# Bos taurus RPS6, Small ribosomal subunit protein eS6 [Q5E995]

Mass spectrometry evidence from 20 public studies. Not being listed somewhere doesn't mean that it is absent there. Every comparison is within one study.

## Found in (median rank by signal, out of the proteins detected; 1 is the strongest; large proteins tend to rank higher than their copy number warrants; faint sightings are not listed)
- myoblasts [no. 190 of 4800 (1 study)]
- cumulus cells [no. 160 of 2100 (1 study)]
- anterior pituitary [no. 370 of 3800 (1 study)]
- submandibular gland [no. 360 of 3100 (1 study)]
- blastocyst [no. 380 of 2200 (2 studies, 320 to 440)]
- endometrial epithelial cells [no. 430 of 1700 (1 study)]
- testis [no. 790 of 4400 (1 study)]
- milk somatic cells [no. 470 of 1500 (1 study)]
- oocytes [no. 300 of 560 (1 study)]
- kidney [no. 1100 of 5200 (1 study)]
- rumen epithelium [no. 830 of 3000 (1 study)]
- granulosa cells [no. 1100 of 4100 (1 study)]
- 8-12 cell embryo [no. 1000 of 1600 (1 study)]
- 4-6 cell embryo [no. 1000 of 1600 (1 study)]
- embryo [no. 1100 of 1700 (1 study)]
- sperm [no. 1600 of 2500 (1 study)]
- arcuate nucleus [no. 2500 of 4300 (1 study)]

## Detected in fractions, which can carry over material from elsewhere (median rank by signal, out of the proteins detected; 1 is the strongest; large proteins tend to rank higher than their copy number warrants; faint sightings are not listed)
- uterine fluid, extracellular vesicles [no. 100 of 1600 (2 studies, 76 to 130)]
- ovarian cortex, decellularized extracellular matrix [no. 330 of 1900 (1 study)]
- ovarian medulla, decellularized extracellular matrix [no. 380 of 2200 (1 study)]
- oviduct, decellularized extracellular matrix [no. 540 of 2500 (1 study)]
- endometrium, decellularized extracellular matrix [no. 490 of 1900 (1 study)]

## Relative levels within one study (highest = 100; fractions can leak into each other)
- blastocyst 100, 8-12 cell embryo 23, 4-6 cell embryo 19

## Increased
- blastocyst vs 8-12 cell stage — pools of 4 in vivo-developed embryos from Holstein donor cows — 5.2x (n=4)

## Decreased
- conventional differentiation medium vs undifferentiated myoblasts in myoblast medium — primary bovine myoblast lines derived from skeletal muscle and expanded in culture — 1.7x (n=2)

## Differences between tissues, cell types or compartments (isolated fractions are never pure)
- outer cortex region 1 vs outer cortex region 2 — insoluble fraction of lens cortex fiber cells from bovine lenses — 3.2x higher (n=4)